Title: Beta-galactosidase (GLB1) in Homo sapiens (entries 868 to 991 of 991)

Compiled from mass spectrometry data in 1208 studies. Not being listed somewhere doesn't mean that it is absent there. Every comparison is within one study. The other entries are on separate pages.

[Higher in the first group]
- human LNCaP prostate cancer cells vs human RWPE-1 benign prostate epithelial cells; LNCaP prostate cancer cells vs benign RWPE-1 cells, both in MEM: 2.2-fold (n=3)
- human LUHMES cells differentiated towards neurons in culture; day 15 of differentiation vs day 0, wild type: 4.2-fold (n=3)
- human MCF-7 breast cancer cells FACS-sorted from 3D spheroids; co-culture with neural progenitor cells vs spheroids alone: 1.4-fold (n=4)
- human MCF7 breast cancer cells; STARD7 shRNA knockdown vs control shRNA: 1.7-fold (n=3)
- human MCF7 breast cancer cells; long-term estrogen-deprived (LTED) cells in their own estrogen-free medium vs parental cells in normal medium: 1.7-fold (n=3)
- human MDA-MB-231 breast cancer cells; palbociclib (7 days) vs DMSO, in serum-containing medium: 2.1-fold (n=2)
- human MDA-MB-231 breast cancer cells; palbociclib (7 days) vs DMSO, serum-free medium for the last 24 h: 2.3-fold (n=3)
- human MHH-ES-1 Ewing sarcoma cells with doxycycline-inducible EWSR1-FLI1 shRNA; doxycycline-induced EWSR1-FLI1 knockdown vs untreated: 2.4-fold (n=3)
- primary human monocyte-derived macrophages differentiated in vitro from blood CD14+ monocytes; M2c (M-CSF, then IL-10) vs M1 (GM-CSF, then LPS and IFN-γ): 2.6-fold (n=4)
- human NB1 neuroblastoma cells; ALKAL2 with lorlatinib vs ALKAL2 alone, 24 h: 1.3-fold (n=2)
- human OMM2.5 uveal melanoma cells expressing Cas9 with a doxycycline-inducible CDS2 sgRNA; doxycycline-induced CDS2 knockout vs DMSO vehicle: 1.4-fold (n=3)
- human PANC-1 pancreatic cancer cells; RMC-7977 (168 h) vs DMSO: 1.9-fold (n=3)
- formalin-fixed paraffin-embedded pancreas tissue from people; acinar cell carcinoma vs normal: 2.2-fold (n=9)
- formalin-fixed paraffin-embedded pancreas tissue from people; pancreatoblastoma vs normal: 2.3-fold (n=9)
- formalin-fixed paraffin-embedded pancreas tissue from people; pancreatic ductal adenocarcinoma vs normal: 1.7-fold (n=9)
- human PaTu-8988T pancreatic cancer cells; 5 uM brequinar (24 h) vs DMSO: 1.4-fold (n=3)
- human PC3 prostate cancer cells vs human RWPE-1 benign prostate epithelial cells; PC3 prostate cancer cells vs benign RWPE-1 cells, both in MEM: 1.5-fold (n=3)
- human ReNcell neural stem cells differentiated into neurons; day 3 vs day 0 of neuronal induction, 2D culture: 2-fold (n=2)
- human ReNcell neural stem cells differentiated into neurons; day 8 vs day 0 of neuronal induction, 2D culture: 2.6-fold (n=2)
- human ReNcell neural stem cells differentiated into neurons; day 18 vs day 0 of neuronal induction, 2D culture: 3-fold (n=2)
- human ReNcell neural stem cells differentiated into neurons; day 3 vs day 0 of neuronal induction, 3D culture: 2.5-fold (n=2); this study has 2 more such comparisons
- human RPE1 cells arrested in G1 with palbociclib; palbociclib 6 days vs 2 days: 1.6-fold (n=3)
- human SH-SY5Y neuroblastoma cells; retinoic acid (7 days) vs vehicle: 2.4-fold (n=3)
- human SH-SY5Y neuroblastoma cells; differentiated vs undifferentiated, wild type: 1.8-fold (n=3)
- human SH-SY5Y neuroblastoma cells; FT671 vs DMSO, undifferentiated: 1.8-fold (n=3)
- human SH-SY5Y neuroblastoma cells; retinoic acid in 10% FBS for 6 days vs undifferentiated: 2.1-fold (n=3)
- human SH-SY5Y neuroblastoma cells; retinoic acid then retinoic acid plus TPA in 10% FBS for 6 days vs undifferentiated: 2.1-fold (n=3)
- human SH-SY5Y neuroblastoma cells; retinoic acid in 3% FBS for 6 days vs undifferentiated: 1.7-fold (n=3)
- human SH-SY5Y neuroblastoma cells; retinoic acid then retinoic acid plus TPA in 3% FBS for 6 days vs undifferentiated: 1.9-fold (n=3)
- human SH-SY5Y neuroblastoma cells; differentiation for 10 days vs undifferentiated, wild type: 2.2-fold (n=3)
- human SK-ES-1 Ewing sarcoma cells with doxycycline-inducible EWSR1-FLI1 shRNA; doxycycline-induced EWSR1-FLI1 knockdown vs untreated: 1.9-fold (n=3)
- full-thickness skin biopsies from leg wounds of healthy older adults; 2 days after wounding vs 1 day after wounding: 1.7-fold (n=14)
- full-thickness skin biopsies from leg wounds of healthy older adults; 7 days after wounding vs 1 day after wounding: 1.6-fold (n=14)
- skin tape strips from adults with moderate-to-severe atopic dermatitis, abrocitinib arm; abrocitinib 4 weeks vs before treatment, lesional skin: 3-fold (n=11)
- patient-derived SU-DIPGXIII diffuse midline glioma cells; FB23-2 (8 µM, 24 h) vs DMSO: quantified only in FB23-2 (n=3)
- post-mortem middle temporal lobe grey matter from human donors; early-onset Alzheimer's disease vs age-matched cognitively unimpaired younger controls: 1.7-fold (n=11)
- PMA-differentiated human THP-1 macrophages vs human THP-1 cells; PMA-differentiated M0 macrophages vs undifferentiated THP-1 monocytes: 2-fold (n=3)
- human naive pluripotent stem cells differentiated in 2D culture toward trophectoderm; 2% DMSO vs N2B27 medium without DMSO: 1.6-fold
- human U251 glioblastoma cells under continuous temozolomide treatment; temozolomide for 6 days vs untreated: 1.6-fold (n=5)
- human U251 glioblastoma cells under continuous temozolomide treatment; temozolomide for 13 days vs untreated: 1.5-fold (n=5)
- culture supernatant of human U937 cells; TNF plus Smac mimetic plus IDN-6556 (3 h) vs untreated: 5.9-fold (n=4)
- culture supernatant of human U937 cells; IDN-6556 added to TNF plus Smac mimetic (3 h): 6.1-fold (n=4)
- tissue-engineered human veins; reconditioning with whole blood vs decellularized: 1.9-fold (n=15)
- human WaGa Merkel cell carcinoma cells; TA shRNA knockdown vs no knockdown, both with doxycycline for 9 days: 1.5-fold (n=3)
- human WI-38 fibroblast cells; aging vs control: 3.9-fold

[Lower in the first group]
- human A1847 ovarian cancer cells; dBET6-resistant vs parental: 2.4-fold (n=4)
- albumin-depleted amniotic fluid from pregnant women; about 31-33 weeks vs about 20 weeks of gestation: 1.3-fold (n=7)
- large extracellular vesicles isolated from blood plasma of healthy adults; 7 days storage vs immediate processing, citrate tube: 37-fold (n=3)
- human BT-549 breast cancer cells vs human MCF-10A breast epithelial cells; BT-549 triple-negative breast cancer cells vs non-tumorigenic MCF-10A cells: 38-fold (n=9)
- human BxPC-3 pancreatic ductal adenocarcinoma cells; RS-35d (20 µM, 24 h) vs DMSO vehicle: 2-fold (n=3)
- colorectal cancer patient-derived organoid cells expanded in culture; interferon gamma (600 ng/ml, 48 h) vs DMSO vehicle control: 1.5-fold (n=3)
- primary human coronary artery endothelial cells cultured for 7 days; 1% O2 vs 20% O2 for 7 days: 2.3-fold (n=5)
- human HCT116 colorectal cancer cells; BRG1 knockout after 8 months vs early time point: 1.4-fold (n=2)
- extracellular vesicles from human HEK-293T cells; TSPAN2 overexpression vs CD63 overexpression: 2.8-fold (n=3)
- lysosomes purified from human HEK293T cells; LYSET knockout vs wild type: 6.1-fold (n=3)
- immature hepatocytes (day 16 of differentiation) derived from human embryonic stem cells; HNF4A DNA-binding domain deletion vs wild type, at day 16: 2.1-fold (n=4)
- human HepG2 cells; PRMT6 knockout vs none, both in JMJD5 knockout cells: 1.5-fold (n=3)
- polysomes isolated from human Huh7 cells; poliovirus (4 h) vs mock: quantified only in Mock (n=3)
- secretome (conditioned medium) of human Huh-7 cells; 5 uM alpha-amanitin (24 h) vs DMSO control: 1.6-fold (n=2)
- human iPSC-derived NGN2-induced glial-free excitatory neurons (igNeurons) differentiated from iPSCs; day 15 vs day 9 of differentiation: 1.5-fold (n=3)
- human induced pluripotent stem cells 201B7 vs human dermal fibroblasts HDF1388 in culture; iPSC 201B7 vs parental dermal fibroblasts: 4.8-fold (n=3)
- laser-microdissected inner epidermis (excluding stratum corneum) of human skin biopsies; lesional psoriasis skin vs healthy control skin: 1.8-fold (n=8)
- human induced pluripotent stem cells differentiated into keratinocytes in culture; passage 0 vs day 17 of differentiation: 2.2-fold (n=5)
- human K029A melanoma cells; chronic BRAF-inhibitor resistant vs parental, both DMSO-treated: 2.1-fold (n=3)
- lysosomes isolated by Lyso-IP from human K562 CRISPRi cells (total lysosomal extract); ATP6V1E1 knockdown vs non-targeting control: 3.6-fold (n=3)
- formalin-fixed paraffin-embedded liver tissue from patients with hepatocellular carcinoma; lymphocyte-rich hepatocellular carcinoma vs adjacent normal tissue: 1.6-fold (n=13)
- membrane proteins from human lung adenocarcinoma cell lines; CL1-5 cell line vs CL1-0 cell line: 2.8-fold (n=3)
- IL-2 expanded human MAIT cells isolated from blood and cultured; stimulation (anti-CD3/CD28, IL-12, IL-18, 18 h) vs IL-2 only: 1.7-fold (n=4)
- mitochondria isolated from human MCF-7 cells; ruxolitinib vs untreated, both in hypoxia (1% O2): 2-fold
- human MCF-7 breast cancer cells; 3T3-L1A-derived extracellular vesicles (2 µg/ml, 48 h) vs untreated: 1.8-fold (n=9)
- human MDA-MB-435 cells; CPYPP (10 µM, 24 h) vs untreated: 3.4-fold (n=2)
- human MIA PaCa-2 pancreatic cancer cells; hydroxychloroquine vs water control: 1.8-fold (n=3)
- in vitro polarized macrophages derived from blood monocytes of healthy donors; M1 polarization (LPS + IFN-gamma) vs M2 polarization (IL-4 + IL-13): 2-fold (n=3)
- human induced pluripotent stem cell-derived retinal pigment epithelium monolayers; 48 h after enzymatic dissociation vs undissociated monolayer: 1.6-fold (n=3)
- human RPE1 cells arrested in G1 with palbociclib; enlarged cells vs contact-inhibited cells, both in palbociclib for 6 days: 2.2-fold (n=3)
- culture supernatant of human THP-1 cells; TNF plus cycloheximide (24 h) vs before treatment: 9.5-fold (n=4)
- human U-2 OS osteosarcoma cells; 32 °C vs 37 °C in non-silencing control cells: 1.8-fold (n=4)
- human U-2 OS osteosarcoma cells; 32 °C vs 37 °C in CPSF6 knockdown cells: 1.7-fold (n=4)
- urine of adult people; CKD stage 5 vs healthy controls: 8.1-fold (n=6)
- urine of adult people; CKD stage 5 vs CKD stage 1: 8.2-fold (n=9)

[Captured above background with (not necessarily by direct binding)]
- anti-HA pull-downs from human A549 cells constitutively expressing HA-tagged proteins; HA-calnexin pull-down vs HA tag alone, mock-infected: 5.6-fold (n=4)
- anti-HA Lyso-IP from human ARPE19 cells; TMEM192-HA Lyso-IP of wild type cells vs cells without HA tag: quantified only in wild type (n=4)
- anti-FLAG pull-downs from human BT-12 atypical teratoid rhabdoid tumor cells; 3xFLAG-AMBRA1 pull-down vs 3xFLAG alone, both with pevonedistat: 2.1-fold (n=5)
- anti-FLAG pull-downs from human BT-16 atypical teratoid rhabdoid tumor cells; 3xFLAG-AMBRA1 pull-down vs 3xFLAG alone, both with pevonedistat: 2.2-fold (n=5)
- human cerebrospinal fluid peptides in the flow-through of mixed-mode anion exchange glycopeptide enrichment; nanoparticle set B enrichment vs no nanoparticles: quantified only in Nanoparticle B (n=2)
- neutravidin pull-downs of clicked probe-labeled proteins from human epithelial cancer cells; x-alk-TA probe with UV vs without UV: 14-fold (n=4)
- lysosome immunoprecipitates (LysoIP, HA-tagged) from patient-derived glioblastoma stem-like cells vs FLAG-tag control immunoprecipitates from patient-derived glioblastoma stem-like cells; HA lysosome IP vs FLAG control IP, both DMSO-treated: quantified only in HA DMSO (n=4)
- lysosome immunoprecipitates (LysoIP, HA-tagged) from patient-derived glioblastoma stem-like cells vs FLAG-tag control immunoprecipitates from patient-derived glioblastoma stem-like cells; HA lysosome IP vs FLAG control IP, both mepazine-treated: quantified only in HA mepazine (n=4)
- anti-GFP pull-downs from human HEK293 cells transfected with GFP or GFP-Scribble; GFP-Scribble pull-down vs GFP alone: quantified only in GFP-Scribble (n=3)
- anti-FLAG pull-downs from human HEK293T cells; FLAG-SCRIB pull-down vs control pull-down: quantified only in SCRIB bait (n=9)
- lysosome immunoprecipitations from human 293T cells expressing tagged TMEM192; TMEM192-3xHA vs TMEM192-2xFLAG IP, in parental cells: 840-fold (n=4)
- lysosome immunoprecipitations from human 293T cells expressing tagged TMEM192; TMEM192-3xHA vs TMEM192-2xFLAG IP, in TECPR2 mutant cells: 1300-fold (n=4)
- anti-myc pull-downs from human HEK293T cells; EMC1-myc (Bpa variants) pull-down vs empty vector control: 3.3-fold (n=4)
- probe-labelled protein enrichments from human HEK293T cells; proN6pA probe (100 µM) vs DMSO: 2-fold (n=4)
- anti-galectin-9 immunoprecipitates from human monocyte-derived dendritic cells vs anti-IgG isotype control immunoprecipitates from human monocyte-derived dendritic cells; galectin-9 IP vs isotype IgG IP: quantified only in Gal9 IP (n=3)
- anti-MFN2 immunoprecipitations from human MShef11 embryonic stem cells vs anti-IgG control immunoprecipitations from human MShef11 embryonic stem cells; MFN2 pull-down vs IgG control pull-down, in wild-type cells: 3.2-fold (n=3)
- primary high-grade serous ovarian cancer cells derived from patient ascites and cultured ex vivo; 3D spheres enriched for cancer stem cells vs adherent 2D culture: 4.9-fold (n=10)

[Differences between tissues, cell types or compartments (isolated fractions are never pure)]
- Homo sapiens A549 cells; late vs early endosomes, infected without amphotericin B: 7.9-fold higher (n=3)
- Homo sapiens; cancer-associated fibroblasts vs cancer cell lines: 2.8-fold higher (n=3)
- cortical brain tissue of healthy adult humans; isolated cerebral vessels vs bulk cortical tissue: 2-fold higher (n=4)
- Homo sapiens; fibroblasts vs embryonic stem cells: 2.4-fold higher (n=3)
- Homo sapiens; fibroblasts vs iPSCs: 2.1-fold higher (n=3)
- Homo sapiens; foreskin fibroblasts vs H9 embryonic stem cells: 1.5-fold higher (n=3)
- Homo sapiens; foreskin fibroblasts vs HS980 embryonic stem cells: 1.6-fold higher (n=3)
- Homo sapiens foreskin fibroblasts; nuclear vs cytoplasmic fraction, mock-infected: 6.3-fold higher (n=3)
- Homo sapiens; immortalized HCMEC/D3 cells vs primary HBMVEC: 1.7-fold lower (n=3)
- Homo sapiens HEK293F cells; nuclear fraction vs cytoplasmic fraction: 14-fold lower (n=4)
- human HEK293T cells expressing cleavable epitope-tagged REEP5; microsomes vs cell lysate: 1.6-fold higher (n=3)
- human HEK293T cells expressing cleavable epitope-tagged SEC61b; microsomes vs cell lysate: 1.5-fold higher (n=3)
- Homo sapiens; HepG2 cells vs PH5CH hepatocytes: 7-fold higher (n=3)
- Homo sapiens; HT-29 cells vs iPSCs: 2-fold lower (n=3)
- Homo sapiens; Huh-7 Lunet hepatoma cells vs HEK293 cells: 3-fold higher (n=4)
- Homo sapiens; HUVECs vs iPSCs: 2.1-fold higher (n=3)
- Homo sapiens iPSC-derived cortical neurons; neurites vs somata, wild-type ZNF804A: 2-fold lower (n=5)
- Homo sapiens; KURAMOCHI vs OVSAHO cells: 1.7-fold lower (n=6)
- Homo sapiens; KURAMOCHI vs NIHOVCAR3 cells: 2-fold lower (n=6)
- Homo sapiens; liver sinusoidal endothelial cells vs hepatocytes: 3.6-fold lower (n=3)
- Homo sapiens; MCF-7 vs HEK293 cells: 2.5-fold higher (n=3)
- human neural stem cells; nucleus vs whole cell input: 1.9-fold lower (n=4)
- human neural stem cells; nucleus vs cytosol: 2.3-fold lower (n=4)
- Homo sapiens; RKO cells vs iPSCs: 1.6-fold lower (n=3)
- Homo sapiens; fibroblast-like synoviocytes vs mesenchymal stromal cells: 1.8-fold higher (n=5)
- Homo sapiens trophectoderm stem cells; extracellular vesicles vs whole cell lysate: 3.4-fold lower (n=6)
- Homo sapiens; visceral vs subcutaneous adipose tissue: 1.7-fold lower (n=32)